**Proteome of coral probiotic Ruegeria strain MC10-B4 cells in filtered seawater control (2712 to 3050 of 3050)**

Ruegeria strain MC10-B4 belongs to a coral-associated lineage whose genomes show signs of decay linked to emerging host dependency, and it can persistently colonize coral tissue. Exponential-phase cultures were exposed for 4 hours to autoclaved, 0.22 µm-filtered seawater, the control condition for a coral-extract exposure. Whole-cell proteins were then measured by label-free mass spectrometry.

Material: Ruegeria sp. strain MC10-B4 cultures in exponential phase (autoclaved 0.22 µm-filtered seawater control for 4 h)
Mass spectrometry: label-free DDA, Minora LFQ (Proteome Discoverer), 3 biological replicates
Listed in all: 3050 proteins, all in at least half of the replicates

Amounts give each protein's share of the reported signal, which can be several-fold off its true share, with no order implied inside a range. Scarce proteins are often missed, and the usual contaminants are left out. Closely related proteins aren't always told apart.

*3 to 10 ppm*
gene_or_accession	description
A5_00145	Nitrogen regulatory protein P-II 1
A5_00236	Acetate kinase
A5_00273	Periplasmic nitrate reductase
A5_00290	hypothetical protein
A5_00348	hypothetical protein
A5_00437	Heat-inducible transcription repressor HrcA
A5_00552	5-dehydro-2-deoxygluconokinase
A5_00574	hypothetical protein
A5_00609	hypothetical protein
A5_00640	hypothetical protein
A5_00682	tRNA pseudouridine synthase B
A5_00688	Glycine cleavage system transcriptional activator
A5_00708	Anti-sigma-E factor ChrR
A5_00709	hypothetical protein
A5_00743	hypothetical protein
A5_00813	Lon protease
A5_00850	4-hydroxy-tetrahydrodipicolinate synthase
A5_00913	Elongation factor G
A5_00956	Ribosomal large subunit pseudouridine synthase C
A5_01105	N-acetylmannosamine kinase
A5_01113	hypothetical protein
A5_01279	Signal peptidase I
A5_01308	hypothetical protein
A5_01395	hypothetical protein
A5_01403	Methicillin resistance regulatory protein MecI
A5_01409	hypothetical protein
A5_01461	ATP-dependent Clp protease ATP-binding subunit ClpA
A5_01465	ATP synthase subunit alpha
A5_01468	ATP synthase epsilon chain
A5_01473	Low specificity L-threonine aldolase
A5_01489	hypothetical protein
A5_01499	Polyphenol oxidase
A5_01537	hypothetical protein
A5_01541	hypothetical protein
A5_01558	Bifunctional protein PutA
A5_01570	Glutathione transport system permease protein GsiC
A5_01638	Methylmalonyl-CoA mutase
A5_01741	NADP-dependent malic enzyme
A5_01756	hypothetical protein
A5_01845	hypothetical protein
A5_01851	putative protein
A5_01882	putative protein
A5_01900	Modulator of FtsH protease HflC
A5_01922	hypothetical protein
A5_01961	RNA polymerase-associated protein RapA
A5_01963	hypothetical protein
A5_01993	Oligoendopeptidase F, plasmid
A5_02030	Formate dehydrogenase iron-sulfur subunit
A5_02113	hypothetical protein
A5_02135	hypothetical protein
A5_02200	Lon protease
A5_02344	Glutamate 5-kinase
A5_02366	hypothetical protein
A5_02395	FeS cluster assembly protein SufD
A5_02429	hypothetical protein
A5_02481	Ribonuclease D
A5_02497	Thermostable carboxypeptidase 1
A5_02505	D-beta-hydroxybutyrate dehydrogenase
A5_02592	hypothetical protein
A5_02601	Enolase
A5_02688	Succinyl-diaminopimelate desuccinylase
A5_02734	3-oxoacyl-[acyl-carrier-protein] synthase 2
A5_02735	Phosphoribosyl isomerase A
A5_02737	Acyl carrier protein
A5_02770	Lipid A biosynthesis lauroyltransferase
A5_02794	Multidrug resistance protein MdtC
A5_02909	hypothetical protein
A5_03009	hypothetical protein
A5_03167	hypothetical protein
A5_03179	Ribonuclease J1
A5_03187	hypothetical protein
A5_03193	hypothetical protein
A5_03220	GTP 3',8-cyclase
A5_03321	Phosphogluconate dehydratase
A5_03344	putative zinc protease
A5_03353	hypothetical protein
A5_03374	T-protein
A5_03375	Formate--tetrahydrofolate ligase
A5_03457	hypothetical protein
A5_03470	L-threo-3-hydroxyaspartate ammonia-lyase
A5_03496	hypothetical protein
A5_03509	Phenylacetate-coenzyme A ligase
A5_03515	1,2-phenylacetyl-CoA epoxidase, subunit C
A5_03518	3-oxoadipyl-CoA/3-oxo-5,6-dehydrosuberyl-CoA thiolase
A5_03585	Ribonuclease BN
A5_03599	Glyoxylate/hydroxypyruvate reductase A
A5_03633	ATP-dependent RecD-like DNA helicase
A5_03680	Cyclic di-GMP phosphodiesterase PdeF
A5_03681	Acetyl-CoA acetyltransferase
A5_03708	hypothetical protein
A5_03729	Quinone oxidoreductase 1
A5_03739	Disulfide-bond oxidoreductase YfcG
A5_03807	putative D-xylose utilization operon transcriptional repressor
A5_03922	hypothetical protein
A5_04015	hypothetical protein
A5_04016	2,3,4,5-tetrahydropyridine-2,6-dicarboxylate N-acetyltransferase
A5_04023	Alpha-D-ribose 1-methylphosphonate 5-triphosphate synthase subunit PhnL
A5_04117	UDP-2-acetamido-2-deoxy-3-oxo-D-glucuronate aminotransferase
A5_04123	Cyclohexadienyl dehydratase
A5_04138	hypothetical protein
A5_04141	hypothetical protein
A5_04176	Na(+)-translocating NADH-quinone reductase subunit A
A5_04237	Transcriptional regulatory protein OmpR
A5_04280	Vitamin B12-binding protein
A5_04316	4-hydroxy-tetrahydrodipicolinate synthase
A5_04317	hypothetical protein
B4_00061	GTP cyclohydrolase-2
B4_00116	HTH-type transcriptional regulator TauR
B4_00147	Nitrogen fixation regulation protein FixK
B4_00152	Cytochrome c oxidase subunit 1, bacteroid
B4_00157	Glycine cleavage system transcriptional activator
B4_00165	hypothetical protein
B4_00261	hypothetical protein
B4_00266	hypothetical protein
B4_00270	Oligosaccharides import ATP-binding protein MsmX
B4_00382	Sialic acid-binding periplasmic protein SiaP
B4_00422	hypothetical protein
B4_00488	putative D-xylose utilization operon transcriptional repressor
B4_00495	Transcriptional regulatory protein tctD
B4_00548	hypothetical protein
B4_00580	(Z)-2-((N-methylformamido)methylene)-5- hydroxybutyrolactone dehydrogenase
B4_00591	putative HTH-type transcriptional repressor ExuR
B4_00596	hypothetical protein
B4_00622	hypothetical protein
B4_00686	Polyphenol oxidase
B4_00704	Carbamoyl-phosphate synthase large chain
B4_00706	hypothetical protein
B4_00749	Dimethylsulfonioproprionate demethylase DmdA
B4_00807	hypothetical protein
B4_00852	Histidine ammonia-lyase
B4_00869	HTH-type transcriptional repressor CytR
B4_00940	N, N'-diacetylbacillosaminyl-diphospho-undecaprenol alpha-1,3-N-acetylgalactosaminyltransferase
B4_01026	hypothetical protein
B4_01050	hypothetical protein
B4_01064	hypothetical protein
B4_01102	(S)-mandelate dehydrogenase
B4_01143	Replication-associated recombination protein A
B4_01162	hypothetical protein
B4_01269	Cobyric acid synthase
B4_01277	hypothetical protein
B4_01300	hypothetical protein
B4_01321	Isoquinoline 1-oxidoreductase subunit beta
B4_01344	hypothetical protein
B4_01354	Gamma-glutamyl-gamma-aminobutyrate hydrolase PuuD
B4_01367	Glutathione transport system permease protein GsiC
B4_01402	hypothetical protein
B4_01440	hypothetical protein
B4_01465	putative metal-dependent hydrolase YcfH
B4_01551	hypothetical protein
B4_01587	hypothetical protein
B4_01609	Phosphoribosylamine--glycine ligase
B4_01795	hypothetical protein
B4_01800	hypothetical protein
B4_01901	hypothetical protein
B4_01921	Ribonuclease E
B4_02041	hypothetical protein
B4_02044	Aldose sugar dehydrogenase YliI
B4_02172	Cysteine desulfuration protein SufE
B4_02192	hypothetical protein
B4_02203	hypothetical protein
B4_02215	Transcription-repair-coupling factor
B4_02221	
B4_02260	Protein-L-isoaspartate O-methyltransferase
B4_02263	hypothetical protein
B4_02268	hypothetical protein
B4_02335	Solute-binding protein
B4_02393	hypothetical protein
B4_02399	Ribosomal RNA large subunit methyltransferase I
B4_02500	hypothetical protein
B4_02567	Sensor protein QseC
B4_02569	hypothetical protein
B4_02592	hypothetical protein
B4_02720	hypothetical protein
B4_02725	NAD-dependent protein deacylase
B4_02756	Histidinol-phosphate aminotransferase
B4_02775	hypothetical protein
B4_02816	hypothetical protein
B4_02834	hypothetical protein
B4_02855	tRNA pseudouridine synthase A
B4_02921	2-succinyl-6-hydroxy-2, 4-cyclohexadiene-1-carboxylate synthase
B4_02949	hypothetical protein
B4_02984	hypothetical protein
B4_03015	2-amino-4-hydroxy-6- hydroxymethyldihydropteridine pyrophosphokinase
B4_03020	Ribonuclease HI
B4_03026	Peptide deformylase
B4_03040	Chromosome partition protein Smc
B4_03135	5-oxoprolinase subunit B
B4_03141	ATP-dependent Clp protease adapter protein ClpS
B4_03142	Ribosomal RNA small subunit methyltransferase C
B4_03167	hypothetical protein
B4_03325	hypothetical protein
B4_03368	hypothetical protein
B4_03401	Carbon monoxide dehydrogenase small chain
B4_03424	Quinone-dependent D-lactate dehydrogenase
B4_03486	DNA mismatch repair protein MutL
B4_03510	tRNA pseudouridine synthase B
B4_03514	3-alpha-hydroxycholanate dehydrogenase (NADP(+))
B4_03603	hypothetical protein
B4_03609	hypothetical protein
B4_03625	Oligopeptide transport ATP-binding protein OppD
B4_03651	hypothetical protein
B4_03665	putative ABC transporter ATP-binding protein
B4_03693	hypothetical protein
B4_03737	putative ABC transporter ATP-binding protein YadG
B4_03780	hypothetical protein
B4_03797	hypothetical protein
B4_03993	hypothetical protein
B4_03994	nicotinate-nucleotide adenylyltransferase
B4_04108	hypothetical protein
B4_04139	hypothetical protein
B4_04267	putative ribonucleotide transport ATP-binding protein mkl
B4_04416	DNA mismatch repair protein MutS
B4_04508	Hydroperoxy fatty acid reductase gpx1
B4_04519	Acyl-CoA dehydrogenase
B4_04556	hypothetical protein
B4_04622	Hemin transport protein HemS
B4_04648	Ribosomal silencing factor RsfS
B4_04650	hypothetical protein
B4_04655	Small heat shock protein IbpA
B4_04671	hypothetical protein
B4_04788	2-oxo-tetronate isomerase
B4_04816	Pantothenate synthetase
B4_04831	putative N-acetyltransferase YsnE
B4_04842	hypothetical protein
B4_04928	3-deoxy-D-manno-octulosonic acid transferase
B4_05133	hypothetical protein
B4_05191	hypothetical protein
B4_05292	ATP-dependent RecD-like DNA helicase
B4_05364	Serine/threonine-protein kinase toxin HipA
B4_05610	hypothetical protein
BG7_00129	Adaptive-response sensory-kinase SasA
BG7_00218	Fructose-bisphosphate aldolase class 1
BG7_00223	Ribonuclease E
BG7_00254	Inner membrane protein YedI
BG7_00275	Lon protease
BG7_00361	Transcriptional regulatory protein CusR
BG7_00378	Methionine--tRNA ligase
BG7_00474	hypothetical protein
BG7_00732	hypothetical protein
BG7_00956	Glutathione import ATP-binding protein GsiA
BG7_01062	Biotin carboxylase
BG7_01159	hypothetical protein
BG7_01272	FKBP-type peptidyl-prolyl cis-trans isomerase SlyD
BG7_01315	2,3,4,5-tetrahydropyridine-2,6-dicarboxylate N-acetyltransferase
BG7_01322	hypothetical protein
BG7_01518	hypothetical protein
BG7_01522	Histidine--tRNA ligase
BG7_01659	Malate dehydrogenase
BG7_01673	hypothetical protein
BG7_02080	hypothetical protein
BG7_02198	Chromosome-partitioning protein ParB
BG7_02232	hypothetical protein
BG7_02272	hypothetical protein
BG7_02312	hypothetical protein
BG7_02372	Peroxide stress resistance protein YaaA
BG7_02491	hypothetical protein
BG7_02495	Aminomethyltransferase
BG7_02571	Porin
BG7_02649	Bifunctional chorismate mutase/prephenate dehydratase
BG7_02650	Cytochrome c-552
BG7_02843	ATP synthase subunit alpha
BG7_02844	ATP synthase gamma chain
BG7_02860	putative manganese-dependent inorganic pyrophosphatase
BG7_03174	Esterase YbfF
BG7_03190	Uracil phosphoribosyltransferase
BG7_03292	hypothetical protein
BG7_03312	Sarcosine oxidase subunit beta
BG7_03321	Putative cytokinin riboside 5'-monophosphate phosphoribohydrolase
BG7_03326	Multidrug resistance protein MexA
BG7_03347	3-oxoacyl-[acyl-carrier-protein] reductase FabG
BG7_03412	hypothetical protein
BG7_03461	Arginine--tRNA ligase
BG7_03618	hypothetical protein
BG7_03662	8-demethyl-8-(2,3-dimethoxy-alpha-L-rhamnosyl)-tetracenomycin-C 4'-O-methyltransferase
BG7_03675	hypothetical protein
BG7_03677	Multidrug export protein EmrA
BG7_04059	Oligopeptide transport ATP-binding protein OppD
BG7_04060	Oligopeptide transport ATP-binding protein OppF
BG7_04081	
BG7_04082	hypothetical protein
BG7_04108	Spermidine/putrescine transport system permease protein PotB
BG7_04230	dTDP-4-dehydrorhamnose 3,5-epimerase
BG7_04393	hypothetical protein
BG7_04427	Multicopper oxidase MmcO

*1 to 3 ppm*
id	description
A5_00235	Phosphoglycolate phosphatase, chromosomal
A5_00721	Glycine dehydrogenase (decarboxylating)
A5_00882	Oxygen-independent coproporphyrinogen III oxidase
A5_00906	DNA-directed RNA polymerase subunit beta
A5_01042	Phosphate-import ATP-binding protein PhnC
A5_01150	hypothetical protein
A5_01327	Carboxynorspermidine/carboxyspermidine decarboxylase
A5_01355	putative protein
A5_02054	Arginase
A5_02080	Adaptive-response sensory-kinase SasA
A5_02081	Transcriptional regulatory protein CusR
A5_02227	hypothetical protein
A5_02316	L-threonine 3-dehydrogenase
A5_02379	Lipopolysaccharide export system ATP-binding protein LptB
A5_02477	Methionine synthase
A5_02584	LPS-assembly protein LptD
A5_02629	3-oxoacyl-[acyl-carrier-protein] synthase 3
A5_02701	hypothetical protein
A5_02746	hypothetical protein
A5_02793	Multidrug resistance protein MdtA
A5_02961	putative protein YcgM
A5_03244	Aminopeptidase N
A5_03248	Peptidase T
A5_03528	5-oxoprolinase subunit A
A5_03811	Cardiolipin synthase C
A5_03918	2-methoxy-6-polyprenyl-1,4-benzoquinol methylase, mitochondrial
A5_04110	putative oxidoreductase
A5_04218	L-cysteate sulfo-lyase
B4_00160	putative copper-transporting ATPase PacS
B4_00377	hypothetical protein
B4_01512	hypothetical protein
B4_01783	Deoxyribodipyrimidine photo-lyase
B4_02208	Long-chain-fatty-acid--CoA ligase
B4_02946	D-inositol-3-phosphate glycosyltransferase
B4_03816	Type-4 uracil-DNA glycosylase
B4_04109	hypothetical protein
B4_04144	IS481 family transposase ISAzs36
BG7_00296	Sulfite reductase [ferredoxin]
BG7_00597	V-type sodium ATPase subunit B
BG7_01035	Ornithine carbamoyltransferase, catabolic
BG7_01161	Peptidoglycan-associated lipoprotein
BG7_01392	ATP synthase subunit b
BG7_01451	hypothetical protein
BG7_01675	Diaminopimelate decarboxylase
BG7_01892	Iron uptake protein A1
BG7_02280	Carbonic anhydrase 1
BG7_02661	hypothetical protein
BG7_02699	50S ribosomal protein L6
BG7_02702	50S ribosomal protein L5
BG7_03311	hypothetical protein
BG7_03533	Vitamin B12 import ATP-binding protein BtuD
BG7_03762	Outer membrane transporter protein TsaT
BG7_04088	hypothetical protein

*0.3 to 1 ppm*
gene_or_accession	protein
A5_03334	S-methyl-5'-thioadenosine phosphorylase

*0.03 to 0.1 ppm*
gene_or_accession	name
BG7_01084	hypothetical protein